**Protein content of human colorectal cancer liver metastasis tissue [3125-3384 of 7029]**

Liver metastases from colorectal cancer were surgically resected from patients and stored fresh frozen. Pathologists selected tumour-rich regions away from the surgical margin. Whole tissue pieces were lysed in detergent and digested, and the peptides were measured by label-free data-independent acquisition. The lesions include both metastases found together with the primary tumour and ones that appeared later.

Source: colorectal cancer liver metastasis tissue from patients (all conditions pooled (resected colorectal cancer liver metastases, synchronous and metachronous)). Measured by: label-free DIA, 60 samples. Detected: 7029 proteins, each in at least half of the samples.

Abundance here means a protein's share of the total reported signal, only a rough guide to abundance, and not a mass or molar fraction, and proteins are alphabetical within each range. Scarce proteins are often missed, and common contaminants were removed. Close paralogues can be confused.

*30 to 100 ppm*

| symbol | protein name |
| --- | --- |
| AAAS | Aladin |
| AADAC | Arylacetamide deacetylase |
| AAK1/BMP2K | AP2-associated protein kinase 1 |
| AARS2 | Alanine--tRNA ligase, mitochondrial |
| ABCF2 | ATP-binding cassette sub-family F member 2 |
| ACAP2 | Arf-GAP with coiled-coil, ANK repeat and PH domain-containing protein 2 |
| ACOT11 | Acyl-coenzyme A thioesterase 11 |
| ACOX3 | Peroxisomal acyl-coenzyme A oxidase 3 |
| ACSS3 | Acyl-CoA synthetase short-chain family member 3, mitochondrial |
| ADAMDEC1 | ADAM DEC1 |
| AGPAT1 | 1-acyl-sn-glycerol-3-phosphate acyltransferase alpha |
| AGPAT5 | 1-acyl-sn-glycerol-3-phosphate acyltransferase epsilon |
| ANKRD22 | Ankyrin repeat domain-containing protein 22 |
| APOBR | Apolipoprotein B receptor |
| ARFGAP1 | ADP-ribosylation factor GTPase-activating protein 1 |
| ARGLU1 | Arginine and glutamate-rich protein 1 |
| ARHGAP25 | Rho GTPase-activating protein 25 |
| ARRB2 | Beta-arrestin-2 |
| ASCC3 | Activating signal cointegrator 1 complex subunit 3 |
| ATP2A3 | Sarcoplasmic/endoplasmic reticulum calcium ATPase 3 |
| ATP5PF | ATP synthase peripheral stalk subunit F6, mitochondrial |
| ATP6V0C | V-type proton ATPase 16 kDa proteolipid subunit c |
| BAIAP2 | BAR/IMD domain-containing adapter protein 2 |
| BCR | Breakpoint cluster region protein |
| BRIX1 | Ribosome biogenesis protein BRX1 homolog |
| BYSL | Bystin |
| C1orf198 | Uncharacterized protein C1orf198 |
| C4BPB | C4b-binding protein beta chain |
| CANT1 | Soluble calcium-activated nucleotidase 1 |
| CASP10 | Caspase-10 |
| CASP8 | Caspase-8 |
| CC2D1A | Coiled-coil and C2 domain-containing protein 1A |
| CCDC22 | Coiled-coil domain-containing protein 22 |
| CD82 | CD82 antigen |
| CDC42BPB | Serine/threonine-protein kinase MRCK beta |
| CDK7 | Cyclin-dependent kinase 7 |
| CENPV | Centromere protein V |
| CFAP20 | Cilia- and flagella-associated protein 20 |
| CFHR4/CFHR3 | Complement factor H-related protein 4 |
| CFL2 | Cofilin-2 |
| CFP | Properdin |
| CHORDC1 | Cysteine and histidine-rich domain-containing protein 1 |
| CIAO2A | Cytosolic iron-sulfur assembly component 2A |
| COA3 | Cytochrome c oxidase assembly factor 3 homolog, mitochondrial |
| COG5 | Conserved oligomeric Golgi complex subunit 5 |
| COG6 | Conserved oligomeric Golgi complex subunit 6 |
| COG7 | Conserved oligomeric Golgi complex subunit 7 |
| COL10A1 | Collagen alpha-1(X) chain |
| COMMD10 | COMM domain-containing protein 10 |
| COMTD1 | Catechol O-methyltransferase domain-containing protein 1 |
| CPN2 | Carboxypeptidase N subunit 2 |
| CPQ | Carboxypeptidase Q |
| CPSF2 | Cleavage and polyadenylation specificity factor subunit 2 |
| CPSF3 | Cleavage and polyadenylation specificity factor subunit 3 |
| CREB1/ATF1 | Cyclic AMP-responsive element-binding protein 1 |
| CSTF1 | Cleavage stimulation factor subunit 1 |
| CTBS | Di-N-acetylchitobiase |
| CXorf38 | Uncharacterized protein CXorf38 |
| CYGB | Cytoglobin |
| CYP4F11 | Cytochrome P450 4F11 |
| DAB2 | Disabled homolog 2 |
| DAG1 | Dystroglycan 1 |
| DAPK1 | Death-associated protein kinase 1 |
| DCTD | Deoxycytidylate deaminase |
| DENND4C | DENN domain-containing protein 4C |
| DFFA | DNA fragmentation factor subunit alpha |
| DIP2B | Disco-interacting protein 2 homolog B |
| DLG1 | Disks large homolog 1 |
| DLGAP4 | Disks large-associated protein 4 |
| DPY19L1 | Protein C-mannosyl-transferase DPY19L1 |
| DST | Dystonin |
| EFL1 | Elongation factor-like GTPase 1 |
| EIF2B5 | Translation initiation factor eIF2B subunit epsilon |
| ELMO2 | Engulfment and cell motility protein 2 |
| ELMOD2 | ELMO domain-containing protein 2 |
| EMC4 | ER membrane protein complex subunit 4 |
| EPB41L3 | Band 4.1-like protein 3 |
| EXOC1 | Exocyst complex component 1 |
| FAM114A1 | Protein NOXP20 |
| FGL2 | Fibroleukin |
| FIP1L1 | Pre-mRNA 3'-end-processing factor FIP1 |
| FITM2 | Acyl-coenzyme A diphosphatase FITM2 |
| FMR1 | Fragile X messenger ribonucleoprotein 1 |
| FN3K | Fructosamine-3-kinase |
| FN3KRP | Ketosamine-3-kinase |
| G3BP2 | Ras GTPase-activating protein-binding protein 2 |
| GALNS | N-acetylgalactosamine-6-sulfatase |
| GET4 | Golgi to ER traffic protein 4 homolog |
| GIGYF2 | GRB10-interacting GYF protein 2 |
| GLS2 | Glutaminase liver isoform, mitochondrial |
| GMIP | GEM-interacting protein |
| GNE | Bifunctional UDP-N-acetylglucosamine 2-epimerase/N-acetylmannosamine kinase |
| GOLGA2 | Golgin subfamily A member 2 |
| GPC1 | Glypican-1 |
| GPHN | Gephyrin |
| GPR89B/GPR89A | Golgi pH regulator B |
| GSDME | Gasdermin-E |
| HDAC6 | Protein deacetylase HDAC6 |
| HLA-DPA1 | HLA class II histocompatibility antigen, DP alpha 1 chain |
| IGBP1 | Immunoglobulin-binding protein 1 |
| IGLV8-61 | Immunoglobulin lambda variable 8-61 |
| IK | Protein Red |
| IKBKG | NF-kappa-B essential modulator |
| IPO4 | Importin-4 |
| ITGA3 | Integrin alpha-3 |
| KANK2/KANK4 | KN motif and ankyrin repeat domain-containing protein 2 |
| KCNAB2 | Voltage-gated potassium channel subunit beta-2 |
| KIF2A | Kinesin-like protein KIF2A |
| LIG3 | DNA ligase 3 |
| LLGL2 | LLGL scribble cell polarity complex component 2 |
| LMAN2L | VIP36-like protein |
| LPXN | Leupaxin |
| LRRC57 | Leucine-rich repeat-containing protein 57 |
| LTN1 | E3 ubiquitin-protein ligase listerin |
| LY75 | Lymphocyte antigen 75 |
| MAN1A1 | Mannosyl-oligosaccharide 1,2-alpha-mannosidase IA |
| MAP1B | Microtubule-associated protein 1B |
| MAP3K2/MAP3K3 | Mitogen-activated protein kinase kinase kinase 2 |
| MAP7D1 | MAP7 domain-containing protein 1 |
| MCM4 | DNA replication licensing factor MCM4 |
| MFN2 | Mitofusin-2 |
| MGAT1 | Alpha-1,3-mannosyl-glycoprotein 2-beta-N-acetylglucosaminyltransferase |
| MGAT2 | Alpha-1,6-mannosyl-glycoprotein 2-beta-N-acetylglucosaminyltransferase |
| MGP | Matrix Gla protein |
| MIA3 | Transport and Golgi organization protein 1 homolog |
| MICOS13 | MICOS complex subunit MIC13 |
| MMP2 | 72 kDa type IV collagenase |
| MPG | DNA-3-methyladenine glycosylase |
| MRPL41 | Large ribosomal subunit protein mL41 |
| MRPL53 | Large ribosomal subunit protein mL53 |
| MRPS10 | Small ribosomal subunit protein uS10m |
| MRPS16 | Small ribosomal subunit protein bS16m |
| MRPS23 | Small ribosomal subunit protein mS23 |
| MRPS24 | Small ribosomal subunit protein uS3m |
| MRPS26 | Small ribosomal subunit protein mS26 |
| MRPS28 | Small ribosomal subunit protein bS1m |
| MRPS30 | Large ribosomal subunit protein mL65 |
| MRPS6 | Small ribosomal subunit protein bS6m |
| MSRB2 | Methionine-R-sulfoxide reductase B2, mitochondrial |
| MTMR11 | Myotubularin-related protein 11 |
| MVB12A | Multivesicular body subunit 12A |
| MYO1G | Unconventional myosin-Ig |
| NAA25 | N-alpha-acetyltransferase 25, NatB auxiliary subunit |
| NADSYN1 | Glutamine-dependent NAD(+) synthetase |
| NCK2 | Cytoplasmic protein NCK2 |
| NDUFAF4 | NADH dehydrogenase [ubiquinone] 1 alpha subcomplex assembly factor 4 |
| NDUFB7 | NADH dehydrogenase [ubiquinone] 1 beta subcomplex subunit 7 |
| NENF | Neudesin |
| NEXN | Nexilin |
| NHLRC3 | NHL repeat-containing protein 3 |
| NIF3L1 | NIF3-like protein 1 |
| NOA1 | Nitric oxide-associated protein 1 |
| NOP9 | Nucleolar protein 9 |
| NRDC | Nardilysin |
| NRP1 | Neuropilin-1 |
| NT5C3A | Cytosolic 5'-nucleotidase 3A |
| NT5DC1 | 5'-nucleotidase domain-containing protein 1 |
| NUMB | Protein numb homolog |
| NUP153 | Nuclear pore complex protein Nup153 |
| OAS1 | 2'-5'-oligoadenylate synthase 1 |
| ODR4 | Protein odr-4 homolog |
| OGT | UDP-N-acetylglucosamine--peptide N-acetylglucosaminyltransferase 110 kDa subunit |
| OPTN | Optineurin |
| OS9 | Protein OS-9 |
| PANK4 | 4'-phosphopantetheine phosphatase |
| PDPR | Pyruvate dehydrogenase phosphatase regulatory subunit, mitochondrial |
| PEX14 | Peroxisomal membrane protein PEX14 |
| PFDN1 | Prefoldin subunit 1 |
| PFDN4 | Prefoldin subunit 4 |
| PFDN5 | Prefoldin subunit 5 |
| PGK2 | Phosphoglycerate kinase 2 |
| PIGK | GPI-anchor transamidase |
| PIGT | GPI-anchor transamidase component PIGT |
| PIN1 | Peptidyl-prolyl cis-trans isomerase NIMA-interacting 1 |
| PITHD1 | PITH domain-containing protein 1 |
| POGLUT3 | Protein O-glucosyltransferase 3 |
| PPIL4 | Peptidyl-prolyl cis-trans isomerase-like 4 |
| PPM1F | Protein phosphatase 1F |
| PPP2R5A | Serine/threonine-protein phosphatase 2A 56 kDa regulatory subunit alpha isoform |
| PRKCA | Protein kinase C alpha type |
| PRRC2C | Protein PRRC2C |
| PSIP1 | PC4 and SFRS1-interacting protein |
| PSMG1 | Proteasome assembly chaperone 1 |
| PSMG2 | Proteasome assembly chaperone 2 |
| PSPH | Phosphoserine phosphatase |
| PTP4A1 | Protein tyrosine phosphatase type IVA 1 |
| PTPN12 | Tyrosine-protein phosphatase non-receptor type 12 |
| PTPN23 | Tyrosine-protein phosphatase non-receptor type 23 |
| PTPRE | Receptor-type tyrosine-protein phosphatase epsilon |
| PTPRJ | Receptor-type tyrosine-protein phosphatase eta |
| RAB11FIP1 | Rab11 family-interacting protein 1 |
| RAB3GAP1 | Rab3 GTPase-activating protein catalytic subunit |
| RABGGTA | Geranylgeranyl transferase type-2 subunit alpha |
| RASSF2 | Ras association domain-containing protein 2 |
| RBM28 | RNA-binding protein 28 |
| RBMS1 | RNA-binding motif, single-stranded-interacting protein 1 |
| RECK | Reversion-inducing cysteine-rich protein with Kazal motifs |
| RGPD3/RGPD4 | RanBP2-like and GRIP domain-containing protein 3 |
| RIPK1 | Receptor-interacting serine/threonine-protein kinase 1 |
| RNF114 | E3 ubiquitin-protein ligase RNF114 |
| RPF2 | Ribosome production factor 2 homolog |
| SARDH | Sarcosine dehydrogenase, mitochondrial |
| SEC14L2 | SEC14-like protein 2 |
| SEC62 | Translocation protein SEC62 |
| SEPHS2 | Selenide, water dikinase 2 |
| SERINC5 | Serine incorporator 5 |
| SERPINB8 | Serpin B8 |
| SGSH | N-sulphoglucosamine sulphohydrolase |
| SIPA1 | Signal-induced proliferation-associated protein 1 |
| SLC17A5 | Sialin |
| SLC30A9 | Proton-coupled zinc antiporter SLC30A9, mitochondrial |
| SLC7A5 | Large neutral amino acids transporter small subunit 1 |
| SMCHD1 | Structural maintenance of chromosomes flexible hinge domain-containing protein 1 |
| SNRPC | U1 small nuclear ribonucleoprotein C |
| SNTB1 | Beta-1-syntrophin |
| SNTB2 | Beta-2-syntrophin |
| SNX4 | Sorting nexin-4 |
| SPG21 | Maspardin |
| SPTA1 | Spectrin alpha chain, erythrocytic 1 |
| SRP19 | Signal recognition particle 19 kDa protein |
| SRSF4 | Serine/arginine-rich splicing factor 4 |
| STK38 | Serine/threonine-protein kinase 38 |
| SUOX | Sulfite oxidase, mitochondrial |
| SYMPK | Symplekin |
| SYNPO | Synaptopodin |
| TAF15 | TATA-binding protein-associated factor 2N |
| TBC1D4 | TBC1 domain family member 4 |
| TBC1D9B | TBC1 domain family member 9B |
| TBCD | Tubulin-specific chaperone D |
| TBK1 | Serine/threonine-protein kinase TBK1 |
| TEX264 | Testis-expressed protein 264 |
| TFCP2 | Alpha-globin transcription factor CP2 |
| THEMIS2 | Protein THEMIS2 |
| THOC1 | THO complex subunit 1 |
| THOC2 | THO complex subunit 2 |
| TMEM14C | Transmembrane protein 14C |
| TOMM22 | Mitochondrial import receptor subunit TOM22 homolog |
| TRIQK | Triple QxxK/R motif-containing protein |
| TSTD1 | Thiosulfate:glutathione sulfurtransferase |
| TUBB1 | Tubulin beta-1 chain |
| UBE2L6 | Ubiquitin/ISG15-conjugating enzyme E2 L6 |
| UBE3A | Ubiquitin-protein ligase E3A |
| UBE4A | Ubiquitin conjugation factor E4 A |
| UBFD1 | Ubiquitin domain-containing protein UBFD1 |
| UCHL1 | Ubiquitin carboxyl-terminal hydrolase isozyme L1 |
| UGT1A4 | UDP-glucuronosyltransferase 1A4 |
| USP36 | Ubiquitin carboxyl-terminal hydrolase 36 |
| USP47 | Ubiquitin carboxyl-terminal hydrolase 47 |
| UTP4 | U3 small nucleolar RNA-associated protein 4 homolog |
| VCPIP1 | Deubiquitinating protein VCPIP1 |
| VPS39 | Vam6/Vps39-like protein |
| VWF | von Willebrand factor |
| WDR33 | pre-mRNA 3' end processing protein WDR33 |
| WDR44 | WD repeat-containing protein 44 |
| XPNPEP3 | Xaa-Pro aminopeptidase 3 |
| XPO4 | Exportin-4 |
| XPO5 | Exportin-5 |
| XRCC1 | DNA repair protein XRCC1 |
| ZC3H15 | Zinc finger CCCH domain-containing protein 15 |
| ZRANB2 | Zinc finger Ran-binding domain-containing protein 2 |